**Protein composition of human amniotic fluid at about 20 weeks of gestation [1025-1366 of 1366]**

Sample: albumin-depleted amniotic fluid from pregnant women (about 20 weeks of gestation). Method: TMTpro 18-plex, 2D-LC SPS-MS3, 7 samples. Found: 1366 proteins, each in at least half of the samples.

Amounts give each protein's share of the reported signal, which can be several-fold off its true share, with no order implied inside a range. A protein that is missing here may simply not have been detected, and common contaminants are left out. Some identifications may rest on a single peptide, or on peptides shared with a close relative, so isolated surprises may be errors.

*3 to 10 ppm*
A0A0J9YWU9 (Ig-like domain-containing protein)
ADAMTS8 (A disintegrin and metalloproteinase with thrombospondin motifs 8)
ADGRE5 (Adhesion G protein-coupled receptor E5)
ADH5 (Alcohol dehydrogenase class-3)
ADIRF (Adipogenesis regulatory factor)
ADM (Pro-adrenomedullin)
AGR2 (Anterior gradient protein 2 homolog)
AK2 (Adenylate kinase 2, mitochondrial)
ANGPT2 (Angiopoietin-2)
ANGPTL3 (Angiopoietin-related protein 3)
ANXA11 (Annexin A11)
AOC3 (Amine oxidase [copper-containing] 3)
AP1B1 (AP-1 complex subunit beta-1)
ARCN1 (Coatomer subunit delta)
ARF6 (ADP-ribosylation factor 6)
ARPC3 (Actin-related protein 2/3 complex subunit 3)
ART4 (Ecto-ADP-ribosyltransferase 4)
ASS1 (Argininosuccinate synthase)
ATP6AP1 (V-type proton ATPase subunit S1)
BLVRA (Biliverdin reductase A)
BROX (BRO1 domain-containing protein BROX)
C3P1 (Putative protein C3P1)
CADM3 (Cell adhesion molecule 3)
CAMP (Cathelicidin antimicrobial peptide)
CAPZA2 (F-actin-capping protein subunit alpha-2)
CAVIN1 (Caveolae-associated protein 1)
CBR1 (Carbonyl reductase [NADPH] 1)
CCT2 (T-complex protein 1 subunit beta)
CCT3 (T-complex protein 1 subunit gamma)
CCT5 (T-complex protein 1 subunit epsilon)
CCT7 (T-complex protein 1 subunit eta)
CD276 (CD276 antigen)
CDC37 (Hsp90 co-chaperone Cdc37)
CDON (Cell adhesion molecule-related/down-regulated by oncogenes)
CETP (Cholesteryl ester transfer protein)
CGB1 (Choriogonadotropin subunit beta variant 1)
CHMP2A (Charged multivesicular body protein 2a)
CHMP4B (Charged multivesicular body protein 4b)
CIB1 (Calcium and integrin-binding protein 1)
CILP (Cartilage intermediate layer protein 1)
CLIC5 (Chloride intracellular channel protein 5)
CNDP2 (Cytosolic non-specific dipeptidase)
CNN2 (Calponin-2)
CNTFR (Ciliary neurotrophic factor receptor subunit alpha)
COL4A1 (Collagen alpha-1(IV) chain)
COL5A3 (Collagen alpha-3(V) chain)
COLEC11 (Collectin-11)
CONT_174 ((X99142) type II intermediate filament of hair keratin)
CRELD1 (Protein disulfide isomerase CRELD1)
CSHL1 (Chorionic somatomammotropin hormone-like 1)
CTNNA1 (Catenin alpha-1)
CTSF (Cathepsin F)
CYCS (Cytochrome c)
DCBLD1 (Discoidin, CUB and LCCL domain-containing protein 1)
DCBLD2 (Discoidin, CUB and LCCL domain-containing protein 2)
DDAH1 (N(G),N(G)-dimethylarginine dimethylaminohydrolase 1)
DMKN (Dermokine)
DNAJC3 (DnaJ homolog subfamily C member 3)
DPEP2 (Dipeptidase 2)
DYNLL2 (Dynein light chain 2, cytoplasmic)
EEF1B2 (Elongation factor 1-beta)
EFCAB14 (EF-hand calcium-binding domain-containing protein 14)
EIF4A2 (Eukaryotic initiation factor 4A-II)
EMILIN1 (EMILIN-1)
ENO2 (Gamma-enolase)
ENOPH1 (Enolase-phosphatase E1)
EPHA1 (Ephrin type-A receptor 1)
EPHA7 (Ephrin type-A receptor 7)
ESD (S-formylglutathione hydrolase)
ETF1 (Eukaryotic peptide chain release factor subunit 1)
EXTL2 (Exostosin-like 2)
FABP4 (Fatty acid-binding protein, adipocyte)
FABP6 (Gastrotropin)
FGFR2 (Fibroblast growth factor receptor 2)
FKBP2 (Peptidyl-prolyl cis-trans isomerase FKBP2)
FKBP4 (Peptidyl-prolyl cis-trans isomerase FKBP4)
FNDC1 (Fibronectin type III domain-containing protein 1)
FOLH1 (Glutamate carboxypeptidase 2)
FST (Follistatin)
GARS1 (Glycine--tRNA ligase)
GDF6 (Growth/differentiation factor 6)
GH1 (Somatotropin)
GLB1 (Beta-galactosidase)
GLG1 (Golgi apparatus protein 1)
GLIPR2 (Golgi-associated plant pathogenesis-related protein 1)
GMFB (Glia maturation factor beta)
GNB2 (Guanine nucleotide-binding protein G(I)/G(S)/G(T) subunit beta-2)
GOT2 (Aspartate aminotransferase, mitochondrial)
GPC4 (Glypican-4)
GPRC5B (G-protein coupled receptor family C group 5 member B)
GSTA5 (Glutathione S-transferase A5)
GSTM3 (Glutathione S-transferase Mu 3)
GUSB (Beta-glucuronidase)
H1-5 (Histone H1.5)
HLA-A (HLA class I histocompatibility antigen, A alpha chain)
HLA-C (HLA class I histocompatibility antigen, C alpha chain)
HMCN2 (Hemicentin-2)
HMGA1 (High mobility group protein HMG-I/HMG-Y)
HNRNPA1 (Heterogeneous nuclear ribonucleoprotein A1)
HNRNPA2B1 (Heterogeneous nuclear ribonucleoproteins A2/B1)
HNRNPD (Heterogeneous nuclear ribonucleoprotein D0)
HSPA4 (Heat shock 70 kDa protein 4)
ICOSLG (ICOS ligand)
IDE (Insulin-degrading enzyme)
IGHV1-3 (Immunoglobulin heavy variable 1-3)
IGHV5-10-1 (Immunoglobulin heavy variable 5-10-1)
IGKV3D-7 (Immunoglobulin kappa variable 3D-7)
IL1R1 (Interleukin-1 receptor type 1)
INHA (Inhibin alpha chain)
ISG15 (Ubiquitin-like protein ISG15)
ITFG1 (T-cell immunomodulatory protein)
JCHAIN (Immunoglobulin J chain)
KCTD12 (BTB/POZ domain-containing protein KCTD12)
KIAA0319L (Dyslexia-associated protein KIAA0319-like protein)
KLK10 (Kallikrein-10)
KPNB1 (Importin subunit beta-1)
LDLR (Low-density lipoprotein receptor)
LFNG (Beta-1,3-N-acetylglucosaminyltransferase lunatic fringe)
LMO7 (LIM domain only protein 7)
LOC102723971 (Lipocln_cytosolic_FA-bd_dom domain-containing protein)
LOXL4 (Lysyl oxidase homolog 4)
LRRC15 (Leucine-rich repeat-containing protein 15)
MAN2B2 (Epididymis-specific alpha-mannosidase)
MANSC1 (MANSC domain-containing protein 1)
ME1 (NADP-dependent malic enzyme)
MESD (LRP chaperone MESD)
MMP7 (Matrilysin)
MT2A (Metallothionein-2)
MTPN (Myotrophin)
MXRA7 (Matrix-remodeling-associated protein 7)
MYOC (Myocilin)
NAGK (N-acetyl-D-glucosamine kinase)
NAPSA (Napsin-A)
NCL (Nucleolin)
NFASC (Neurofascin)
NHERF1 (Na(+)/H(+) exchange regulatory cofactor NHE-RF1)
NME2 (Nucleoside diphosphate kinase B)
NOG (Noggin)
NPM1 (Nucleophosmin)
NRCAM (Neuronal cell adhesion molecule)
NSFL1C (NSFL1 cofactor p47)
NTM (Neurotrimin)
OLFM1 (Noelin)
PAFAH1B1 (Platelet-activating factor acetylhydrolase IB subunit beta)
PAICS (Bifunctional phosphoribosylaminoimidazole carboxylase/phosphoribosylaminoimidazole succinocarboxamide synthetase)
PAMR1 (Inactive serine protease PAMR1)
PCBP1 (Poly(rC)-binding protein 1)
PCMT1 (Protein-L-isoaspartate(D-aspartate) O-methyltransferase)
PCYOX1 (Prenylcysteine oxidase 1)
PDLIM1 (PDZ and LIM domain protein 1)
PDLIM5 (PDZ and LIM domain protein 5)
PGM2 (Phosphopentomutase)
PHPT1 (14 kDa phosphohistidine phosphatase)
PITHD1 (PITH domain-containing protein 1)
PITPNA (Phosphatidylinositol transfer protein alpha isoform)
PLBD2 (Putative phospholipase B-like 2)
PLD3 (5'-3' exonuclease PLD3)
PNP (Purine nucleoside phosphorylase)
PON3 (Serum paraoxonase/lactonase 3)
PPP2CA (Serine/threonine-protein phosphatase 2A catalytic subunit alpha isoform)
PPP2R2A (Serine/threonine-protein phosphatase 2A 55 kDa regulatory subunit B alpha isoform)
PRCP (Lysosomal Pro-X carboxypeptidase)
PREP (Prolyl endopeptidase)
PRSS27 (Serine protease 27)
PSG5 (Pregnancy-specific beta-1-glycoprotein 5)
PSG6 (Pregnancy-specific beta-1-glycoprotein 6)
PSG8 (Pregnancy-specific beta-1-glycoprotein 8)
PSMA3 (Proteasome subunit alpha type-3)
PSMA5 (Proteasome subunit alpha type-5)
PSMB3 (Proteasome subunit beta type-3)
PSMB5 (Proteasome subunit beta type-5)
PSME2 (Proteasome activator complex subunit 2)
PTBP1 (Polypyrimidine tract-binding protein 1)
PTGR1 (Prostaglandin reductase 1)
PTPRD (Receptor-type tyrosine-protein phosphatase delta)
PTPRJ (Receptor-type tyrosine-protein phosphatase eta)
PTPRM (Receptor-type tyrosine-protein phosphatase mu)
PYCARD (Apoptosis-associated speck-like protein containing a CARD)
PYGB (Glycogen phosphorylase, brain form)
QPCT (Glutaminyl-peptide cyclotransferase)
RAB7A (Ras-related protein Rab-7a)
RAC1 (Ras-related C3 botulinum toxin substrate 1)
RALB (Ras-related protein Ral-B)
RBMX (RNA-binding motif protein, X chromosome)
RDX (Radixin)
RPN1 (Dolichyl-diphosphooligosaccharide--protein glycosyltransferase subunit 1)
RTN4RL2 (Reticulon-4 receptor-like 2)
S100A14 (Protein S100-A14)
SARS1 (Serine--tRNA ligase, cytoplasmic)
SCGB1C2 (Secretoglobin family 1C member 2)
SECTM1 (Secreted and transmembrane protein 1)
SELENOF (Selenoprotein F)
SEMA3A (Semaphorin-3A)
SEMA3B (Semaphorin-3B)
SEMA4C (Semaphorin-4C)
SEMA6D (Semaphorin-6D)
SGSH (N-sulphoglucosamine sulphohydrolase)
SLC44A2 (Choline transporter-like protein 2)
SLIT3 (Slit homolog 3 protein)
SLK (STE20-like serine/threonine-protein kinase)
SORD (Sorbitol dehydrogenase)
SRI (Sorcin)
ST3GAL6 (Type 2 lactosamine alpha-2,3-sialyltransferase)
STOM (Stomatin)
SYNCRIP (Heterogeneous nuclear ribonucleoprotein Q)
TMED4 (Transmembrane emp24 domain-containing protein 4)
TMOD3 (Tropomodulin-3)
TMPRSS11B (Transmembrane protease serine 11B)
TMPRSS11D (Transmembrane protease serine 11D)
TNFRSF8 (Tumor necrosis factor receptor superfamily member 8)
TPD52 (Tumor protein D52)
TPD52L2 (Tumor protein D54)
TSG101 (Tumor susceptibility gene 101 protein)
TUBA1A (Tubulin alpha-1A chain)
TUBA4A (Tubulin alpha-4A chain)
TUBB (Tubulin beta chain)
TWF1 (Twinfilin-1)
TXNDC12 (Thioredoxin domain-containing protein 12)
UBE2N (Ubiquitin-conjugating enzyme E2 N)
UFM1 (Ubiquitin-fold modifier 1)
UGGT1 (UDP-glucose:glycoprotein glucosyltransferase 1)
ULBP2 (UL16-binding protein 2)
USP14 (Ubiquitin carboxyl-terminal hydrolase 14)
VIT (Vitrin)
VPS35 (Vacuolar protein sorting-associated protein 35)
XPNPEP1 (Xaa-Pro aminopeptidase 1)
YWHAQ (14-3-3 protein theta)

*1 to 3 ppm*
ACO1 (Cytoplasmic aconitate hydratase)
ACP1 (Low molecular weight phosphotyrosine protein phosphatase)
ADAMTSL3 (ADAMTS-like protein 3)
ADGRL2 (Adhesion G protein-coupled receptor L2)
ADH7 (All-trans-retinol dehydrogenase [NAD(+)] ADH7)
ALDH3A1 (Aldehyde dehydrogenase, dimeric NADP-preferring)
AP2B1 (AP-2 complex subunit beta)
ATIC (Bifunctional purine biosynthesis protein ATIC)
B3GNT3 (N-acetyllactosaminide beta-1,3-N-acetylglucosaminyltransferase 3)
BAIAP2 (BAR/IMD domain-containing adapter protein 2)
BCAT1 (Branched-chain-amino-acid aminotransferase, cytosolic)
BOC (Brother of CDO)
C16orf89 (UPF0764 protein C16orf89)
CACNA2D1 (Voltage-dependent calcium channel subunit alpha-2/delta-1)
CCT4 (T-complex protein 1 subunit delta)
CHST6 (Carbohydrate sulfotransferase 6)
CONT_173 ((X99140) type II intermediate filament of hair keratin)
CST1 (Cystatin-SN)
CST4 (Cystatin-S)
CTNNB1 (Catenin beta-1)
CTSV (Cathepsin L2)
CTTN (Src substrate cortactin)
CXCL10 (C-X-C motif chemokine 10)
DDB1 (DNA damage-binding protein 1)
DPP7 (Dipeptidyl peptidase 2)
EIF6 (Eukaryotic translation initiation factor 6)
EML2 (Echinoderm microtubule-associated protein-like 2)
ENPP1 (Ectonucleotide pyrophosphatase/phosphodiesterase family member 1)
EPHA2 (Ephrin type-A receptor 2)
EPHA5 (Ephrin type-A receptor 5)
FAM3B (Protein FAM3B)
FREM1 (FRAS1-related extracellular matrix protein 1)
FUT11 (GDP-fucose protein O-fucosyltransferase 4)
GALM (Galactose mutarotase)
GFUS (GDP-L-fucose synthase)
GLTP (Glycolipid transfer protein)
GNPDA1 (Glucosamine-6-phosphate deaminase 1)
GPM6A (Neuronal membrane glycoprotein M6-a)
GSTM2 (Glutathione S-transferase Mu 2)
HDLBP (Vigilin)
HLA-B (HLA class I histocompatibility antigen, B alpha chain)
HSPH1 (Heat shock protein 105 kDa)
HYAL1 (Hyaluronidase-1)
IGHV4-61 (Immunoglobulin heavy variable 4-61)
IGHV7-4-1 (Immunoglobulin heavy variable 7-4-1)
IL10RB (Interleukin-10 receptor subunit beta)
KIRREL1 (Kin of IRRE-like protein 1)
LMNB2 (Lamin-B2)
LRP2 (Low-density lipoprotein receptor-related protein 2)
MAN1B1 (Endoplasmic reticulum mannosyl-oligosaccharide 1,2-alpha-mannosidase)
MAN1C1 (Mannosyl-oligosaccharide 1,2-alpha-mannosidase IC)
MAN2B1 (Lysosomal alpha-mannosidase)
MGAT2 (Alpha-1,6-mannosyl-glycoprotein 2-beta-N-acetylglucosaminyltransferase)
MGP (Matrix Gla protein)
MMP9 (Matrix metalloproteinase-9)
MUC4 (Mucin-4)
MYH10 (Myosin-10)
NCKAP1 (Nck-associated protein 1)
NIT2 (Omega-amidase NIT2)
PDGFD (Platelet-derived growth factor D)
PDGFRL (Platelet-derived growth factor receptor-like protein)
PDXK (Pyridoxal kinase)
PENK (Proenkephalin-A)
PKP1 (Plakophilin-1)
PLBD1 (Phospholipase B-like 1)
PNLIP (Pancreatic triacylglycerol lipase)
PPA1 (Inorganic pyrophosphatase)
PPP1CC (Serine/threonine-protein phosphatase PP1-gamma catalytic subunit)
PPP1R7 (Protein phosphatase 1 regulatory subunit 7)
PSMB4 (Proteasome subunit beta type-4)
PSMD11 (26S proteasome non-ATPase regulatory subunit 11)
PTGES3 (Prostaglandin E synthase 3)
RAB14 (Ras-related protein Rab-14)
RAB6A (Ras-related protein Rab-6A)
RANBP1 (Ran-specific GTPase-activating protein)
RETN (Resistin)
REXO2 (Oligoribonuclease, mitochondrial)
RGMB (Repulsive guidance molecule B)
RPS12 (Small ribosomal subunit protein eS12)
RSU1 (Ras suppressor protein 1)
SEPTIN7 (Septin-7)
SEZ6L2 (Seizure 6-like protein 2)
SMC6 (Structural maintenance of chromosomes protein 6)
SMPDL3A (Cyclic GMP-AMP phosphodiesterase SMPDL3A)
ST6GALNAC1 (Alpha-N-acetylgalactosaminide alpha-2,6-sialyltransferase 1)
TCN2 (Transcobalamin-2)
TPP1 (Tripeptidyl-peptidase 1)
TRHDE (Thyrotropin-releasing hormone-degrading ectoenzyme)
TXNL1 (Thioredoxin-like protein 1)
UBE2K (Ubiquitin-conjugating enzyme E2 K)
UFD1 (Ubiquitin recognition factor in ER-associated degradation protein 1)
WNT5B (Protein Wnt-5b)
XYLT1 (Xylosyltransferase 1)

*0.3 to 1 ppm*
ACY1 (Aminoacylase-1)
ARSA (Arylsulfatase A)
CA12 (Carbonic anhydrase 12)
CHAD (Chondroadherin)
CHL1 (Neural cell adhesion molecule L1-like protein)
CLCA4 (Calcium-activated chloride channel regulator 4)
DPYSL3 (Dihydropyrimidinase-related protein 3)
HNRNPA3 (Heterogeneous nuclear ribonucleoprotein A3)
HNRNPL (Heterogeneous nuclear ribonucleoprotein L)
MPO (Myeloperoxidase)
MT1E (Metallothionein-1E)
NHLRC3 (NHL repeat-containing protein 3)
OS9 (Protein OS-9)
PLOD3 (Multifunctional procollagen lysine hydroxylase and glycosyltransferase LH3)
POF1B (Protein POF1B)
PPP2R1A (Serine/threonine-protein phosphatase 2A 65 kDa regulatory subunit A alpha isoform)
RPIA (Ribose-5-phosphate isomerase)
RPLP0 (Large ribosomal subunit protein uL10)
TGFB2 (Transforming growth factor beta-2 proprotein)
TUBB3 (Tubulin beta-3 chain)

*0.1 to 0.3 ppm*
CFL2 (Cofilin-2)
RPLP1 (Large ribosomal subunit protein P1)